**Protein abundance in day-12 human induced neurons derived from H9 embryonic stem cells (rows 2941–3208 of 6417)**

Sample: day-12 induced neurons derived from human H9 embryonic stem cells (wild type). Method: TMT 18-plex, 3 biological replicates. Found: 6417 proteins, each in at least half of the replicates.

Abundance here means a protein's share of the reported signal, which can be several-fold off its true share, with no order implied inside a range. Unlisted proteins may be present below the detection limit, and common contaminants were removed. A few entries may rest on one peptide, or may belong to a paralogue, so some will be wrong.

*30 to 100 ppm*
  ABCA12 – Glucosylceramide transporter ABCA12
  ABCF3 – ATP-binding cassette sub-family F member 3
  ACADS – Short-chain specific acyl-CoA dehydrogenase, mitochondrial
  ADGRL3 – Adhesion G protein-coupled receptor L3
  AGO1 – Protein argonaute-1
  AIP – AH receptor-interacting protein
  AKAP17A – A-kinase anchor protein 17A
  AKAP8L – A-kinase anchor protein 8-like
  ALDH1B1 – Aldehyde dehydrogenase X, mitochondrial
  ANAPC4 – Anaphase-promoting complex subunit 4
  ANKHD1 – Ankyrin repeat and KH domain-containing protein 1
  ANKMY2 – Ankyrin repeat and MYND domain-containing protein 2
  APAF1 – Apoptotic protease-activating factor 1
  APOO – MICOS complex subunit MIC26
  ARHGEF7 – Rho guanine nucleotide exchange factor 7
  ARID1B – AT-rich interactive domain-containing protein 1B
  ARPC4 – Actin-related protein 2/3 complex subunit 4
  ATF7IP – Activating transcription factor 7-interacting protein 1
  ATP5J2-PTCD1 – G3V325_HUMAN Pentatricopeptide repeat-containing protein 1, mitochondrial
  BCL2L13 – Bcl-2-like protein 13
  BCL9 – B-cell CLL/lymphoma 9 protein
  BICD2 – Protein bicaudal D homolog 2
  BLVRB – Flavin reductase (NADPH)
  BRPF1 – Peregrin
  BSN – Protein bassoon
  CAMK2G – Calcium/calmodulin-dependent protein kinase type II subunit gamma
  CAMK4 – Calcium/calmodulin-dependent protein kinase type IV
  CAPN5 – Calpain-5
  CARS2 – Probable cysteine--tRNA ligase, mitochondrial
  CBFB – Core-binding factor subunit beta
  CBX2 – Chromobox protein homolog 2
  CC2D1B – Coiled-coil and C2 domain-containing protein 1B
  CCDC9 – Coiled-coil domain-containing protein 9
  CD2BP2 – CD2 antigen cytoplasmic tail-binding protein 2
  CDC16 – Cell division cycle protein 16 homolog
  CDKN2AIP – CDKN2A-interacting protein
  CEBPZ – CCAAT/enhancer-binding protein zeta
  CEP128 – Centrosomal protein of 128 kDa
  CEP43 – Centrosomal protein 43
  CHD6 – Chromodomain-helicase-DNA-binding protein 6
  CHMP5 – Charged multivesicular body protein 5
  CHP1 – Calcineurin B homologous protein 1
  CHTOP – Chromatin target of PRMT1 protein
  CNPY2 – Protein canopy homolog 2
  CORO2A – Coronin-2A
  CTSL – Procathepsin L
  DAZAP1 – DAZ-associated protein 1
  DCUN1D1 – DCN1-like protein 1
  DDX31 – ATP-dependent DNA helicase DDX31
  DDX54 – ATP-dependent RNA helicase DDX54
  DENND2A – DENN domain-containing protein 2A
  DHX35 – Probable ATP-dependent RNA helicase DHX35
  DNAJB6 – DnaJ homolog subfamily B member 6
  DNMBP – Dynamin-binding protein
  DPP6 – A-type potassium channel modulatory protein DPP6
  DUT – Deoxyuridine 5'-triphosphate nucleotidohydrolase, mitochondrial
  DYNLT1 – Dynein light chain Tctex-type 1
  EED – Polycomb protein EED
  EIF2B3 – Translation initiation factor eIF2B subunit gamma
  EIF4ENIF1 – Eukaryotic translation initiation factor 4E transporter
  ENY2 – Transcription and mRNA export factor ENY2
  ERCC5 – DNA excision repair protein ERCC-5
  EVI5 – Ecotropic viral integration site 5 protein homolog
  EXTL2 – Exostosin-like 2
  F8A1 – 40-kDa huntingtin-associated protein
  FAM120B – Constitutive coactivator of peroxisome proliferator-activated receptor gamma
  FBXO7 – F-box only protein 7
  FIP1L1 – Pre-mRNA 3'-end-processing factor FIP1
  FKBP2 – Peptidyl-prolyl cis-trans isomerase FKBP2
  FNBP1 – Formin-binding protein 1
  FUBP3 – Far upstream element-binding protein 3
  GALE – UDP-glucose 4-epimerase
  GHITM – Growth hormone-inducible transmembrane protein
  GLMN – Glomulin
  GNAI3 – Guanine nucleotide-binding protein G(i) subunit alpha-3
  GPT2 – Alanine aminotransferase 2
  GREB1 – Protein GREB1
  GSTO1 – Glutathione S-transferase omega-1
  GUSB – Beta-glucuronidase
  H3C15 – Histone H3.2
  HARS2 – Histidine--tRNA ligase, mitochondrial
  HBS1L – HBS1-like protein
  HDAC1 – Histone deacetylase 1
  HERC4 – Probable E3 ubiquitin-protein ligase HERC4
  HIP1R – Huntingtin-interacting protein 1-related protein
  HIRA – Protein HIRA
  HLCS – Biotin--protein ligase
  HMG20B – SWI/SNF-related matrix-associated actin-dependent regulator of chromatin subfamily E member 1-related
  HNRNPLL – Heterogeneous nuclear ribonucleoprotein L-like
  HOOK3 – Protein Hook homolog 3
  HRC – Sarcoplasmic reticulum histidine-rich calcium-binding protein
  HSD17B8 – (3R)-3-hydroxyacyl-CoA dehydrogenase
  IGBP1 – Immunoglobulin-binding protein 1
  IGSF3 – Immunoglobulin superfamily member 3
  ILK – Scaffold protein ILK
  INTS13 – Integrator complex subunit 13
  IPO11 – Importin-11
  ITGA5 – Integrin alpha-5
  ITGA9 – Integrin alpha-9
  JMJD1C – Probable JmjC domain-containing histone demethylation protein 2C
  KDM1B – Lysine-specific histone demethylase 2
  KIAA1191 – Putative monooxygenase p33MONOX
  LAMTOR1 – Ragulator complex protein LAMTOR1
  LEMD2 – LEM domain-containing protein 2
  LEO1 – RNA polymerase-associated protein LEO1
  LPP – Lipoma-preferred partner
  LRCH1 – Leucine-rich repeat and calponin homology domain-containing protein 1
  LSM3 – U6 snRNA-associated Sm-like protein LSm3
  LSM4 – U6 snRNA-associated Sm-like protein LSm4
  LUC7L2 – Putative RNA-binding protein Luc7-like 2
  LYRM2 – LYR motif-containing protein 2
  LZIC – Protein LZIC
  MAGED1 – Melanoma-associated antigen D1
  MAN1A1 – Mannosyl-oligosaccharide 1,2-alpha-mannosidase IA
  MAP4K3 – Mitogen-activated protein kinase kinase kinase kinase 3
  MAPK3 – Mitogen-activated protein kinase 3
  MIB1 – E3 ubiquitin-protein ligase MIB1
  MICOS13 – MICOS complex subunit MIC13
  MME – Neprilysin
  MORF4L1 – Mortality factor 4-like protein 1
  MOV10 – Helicase MOV-10
  MPI – Mannose-6-phosphate isomerase
  MRPL28 – Large ribosomal subunit protein bL28m
  MRPL35 – Large ribosomal subunit protein bL35m
  MRPS34 – Small ribosomal subunit protein mS34
  MT-ATP6 – ATP synthase F(0) complex subunit a
  MT-CO2 – Cytochrome c oxidase subunit 2
  MTG1 – Mitochondrial ribosome-associated GTPase 1
  MYL6B – Myosin light chain 6B
  NCS1 – Neuronal calcium sensor 1
  NDUFA13 – NADH dehydrogenase [ubiquinone] 1 alpha subcomplex subunit 13
  NDUFA5 – NADH dehydrogenase [ubiquinone] 1 alpha subcomplex subunit 5
  NDUFAF7 – Protein arginine methyltransferase NDUFAF7, mitochondrial
  NDUFS4 – NADH dehydrogenase [ubiquinone] iron-sulfur protein 4, mitochondrial
  NECAP1 – Adaptin ear-binding coat-associated protein 1
  NEK1 – Serine/threonine-protein kinase Nek1
  NIBAN2 – Protein Niban 2
  NISCH – Nischarin
  NOC2L – Nucleolar complex protein 2 homolog
  NOL10 – Nucleolar protein 10
  NOL9 – Polynucleotide 5'-hydroxyl-kinase NOL9
  NOP14 – Nucleolar protein 14
  NOP2 – 28S rRNA (cytosine(4447)-C(5))-methyltransferase
  NPC2 – NPC intracellular cholesterol transporter 2
  NRDE2 – Nuclear exosome regulator NRDE2
  NT5C2 – Cytosolic purine 5'-nucleotidase
  NT5DC1 – 5'-nucleotidase domain-containing protein 1
  NUP43 – Nucleoporin Nup43
  NUTF2 – Nuclear transport factor 2
  OSTF1 – Osteoclast-stimulating factor 1
  OTUD4 – OTU domain-containing protein 4
  P3H1 – Prolyl 3-hydroxylase 1
  PARD6G – Partitioning defective 6 homolog gamma
  PARVA – Alpha-parvin
  PCNT – Pericentrin
  PDE1A – Dual specificity calcium/calmodulin-dependent 3',5'-cyclic nucleotide phosphodiesterase 1A
  PDE4DIP – Myomegalin
  PDK1 – [Pyruvate dehydrogenase (acetyl-transferring)] kinase isozyme 1, mitochondrial
  PDLIM4 – PDZ and LIM domain protein 4
  PES1 – Pescadillo homolog
  PFDN4 – Prefoldin subunit 4
  PHAX – Phosphorylated adapter RNA export protein
  PHF21A – PHD finger protein 21A
  PIH1D1 – PIH1 domain-containing protein 1
  PIKFYVE – 1-phosphatidylinositol 3-phosphate 5-kinase
  PITPNB – Phosphatidylinositol transfer protein beta isoform
  PLCD1 – 1-phosphatidylinositol 4,5-bisphosphate phosphodiesterase delta-1
  POLR3E – DNA-directed RNA polymerase III subunit RPC5
  PPFIA1 – Liprin-alpha-1
  PPP4R1 – Serine/threonine-protein phosphatase 4 regulatory subunit 1
  PRKRA – Interferon-inducible double-stranded RNA-dependent protein kinase activator A
  PRORP – Mitochondrial ribonuclease P catalytic subunit
  PROX1 – Prospero homeobox protein 1
  PRTFDC1 – Phosphoribosyltransferase domain-containing protein 1
  PRTG – Protogenin
  PTGES3 – Prostaglandin E synthase 3
  PTP4A1 – Protein tyrosine phosphatase type IVA 1
  RAB22A – Ras-related protein Rab-22A
  RABGEF1 – Rab5 GDP/GTP exchange factor
  RABL3 – Rab-like protein 3
  RAD17 – Cell cycle checkpoint protein RAD17
  RANBP9 – Ran-binding protein 9
  RAPH1 – C9K0J5_HUMAN Ras association (RalGDS/AF-6) and pleckstrin homology domains 1, isoform CRA_b
  RBBP7 – Histone-binding protein RBBP7
  RBM4 – RNA-binding protein 4
  REXO4 – RNA exonuclease 4
  RIOK3 – Serine/threonine-protein kinase RIO3
  RPL18 – G3V203_HUMAN 60S ribosomal protein L18
  RPL28 – Large ribosomal subunit protein eL28
  RPRD1A – Regulation of nuclear pre-mRNA domain-containing protein 1A
  RPS14 – Small ribosomal subunit protein uS11
  RRAS2 – Ras-related protein R-Ras2
  RTL8A – Retrotransposon Gag-like protein 8A
  SARAF – Store-operated calcium entry-associated regulatory factor
  SARDH – Sarcosine dehydrogenase, mitochondrial
  SCAF11 – Protein SCAF11
  SCRIB – Protein scribble homolog
  SGPL1 – Sphingosine-1-phosphate lyase 1
  SHPRH – E3 ubiquitin-protein ligase SHPRH
  SLC30A9 – Proton-coupled zinc antiporter SLC30A9, mitochondrial
  SLC4A1AP – Kanadaptin
  SLC4A8 – Electroneutral sodium bicarbonate exchanger 1
  SLIRP – SRA stem-loop-interacting RNA-binding protein, mitochondrial
  SLTM – SAFB-like transcription modulator
  SMARCB1 – SWI/SNF-related matrix-associated actin-dependent regulator of chromatin subfamily B member 1
  SMPD4 – Sphingomyelin phosphodiesterase 4
  SMYD2 – N-lysine methyltransferase SMYD2
  SNU13 – NHP2-like protein 1
  SNX17 – Sorting nexin-17
  SNX9 – Sorting nexin-9
  SOX11 – Transcription factor SOX-11
  SPG7 – Mitochondrial inner membrane m-AAA protease component paraplegin
  SRCAP – Helicase SRCAP
  SRGAP1 – SLIT-ROBO Rho GTPase-activating protein 1
  SSU72 – RNA polymerase II subunit A C-terminal domain phosphatase SSU72
  ST7 – Suppressor of tumorigenicity 7 protein
  STAT3 – Signal transducer and activator of transcription 3
  STK3 – Serine/threonine-protein kinase 3
  STRIP1 – Striatin-interacting protein 1
  SURF2 – Surfeit locus protein 2
  SYP – Synaptophysin
  TACC3 – Transforming acidic coiled-coil-containing protein 3
  TAF4 – Transcription initiation factor TFIID subunit 4
  TAF6 – Transcription initiation factor TFIID subunit 6
  TAF9 – Transcription initiation factor TFIID subunit 9
  TBCC – Tubulin-specific chaperone C
  TBCEL – Tubulin-specific chaperone cofactor E-like protein
  TCF20 – Transcription factor 20
  TCP11L1 – T-complex protein 11-like protein 1
  TDRD3 – Tudor domain-containing protein 3
  TENM4 – Teneurin-4
  THADA – tRNA (32-2'-O)-methyltransferase regulator THADA
  THEM4 – Acyl-coenzyme A thioesterase THEM4
  THEM6 – Protein THEM6
  THNSL1 – Threonine synthase-like 1
  TMED1 – Transmembrane emp24 domain-containing protein 1
  TMEM131 – Transmembrane protein 131
  TMEM132A – Transmembrane protein 132A
  TNPO2 – Transportin-2
  TOMM20 – Mitochondrial import receptor subunit TOM20 homolog
  TP53BP2 – Apoptosis-stimulating of p53 protein 2
  TPX2 – Targeting protein for Xklp2
  TRAPPC4 – Trafficking protein particle complex subunit 4
  TRAPPC6B – Trafficking protein particle complex subunit 6B
  TRIM24 – Transcription intermediary factor 1-alpha
  TRIM3 – Tripartite motif-containing protein 3
  TRIM44 – Tripartite motif-containing protein 44
  TRMT11 – tRNA (guanine(10)-N(2))-methyltransferase TRMT11
  TSNAX – Translin-associated protein X
  TST – Thiosulfate sulfurtransferase
  TTC33 – Tetratricopeptide repeat protein 33
  TTC5 – Tetratricopeptide repeat protein 5
  TUBB4B – Tubulin beta-4B chain
  TUSC3 – Dolichyl-diphosphooligosaccharide--protein glycosyltransferase subunit TUSC3
  TXNL4A – Thioredoxin-like protein 4A
  UBAP2L – Ubiquitin-associated protein 2-like
  UBE2V1 – Ubiquitin-conjugating enzyme E2 variant 1
  UBE2Z – Ubiquitin-conjugating enzyme E2 Z
  UBR1 – E3 ubiquitin-protein ligase UBR1
  UHRF1 – E3 ubiquitin-protein ligase UHRF1
  UNC45B – Protein unc-45 homolog B
  UNC5C – Netrin receptor UNC5C
  URB1 – Nucleolar pre-ribosomal-associated protein 1
  UROD – Uroporphyrinogen decarboxylase
  USP19 – Ubiquitin carboxyl-terminal hydrolase 19
  VPS53 – Vacuolar protein sorting-associated protein 53 homolog
  WBP2 – WW domain-binding protein 2
  ZMYM3 – Zinc finger MYM-type protein 3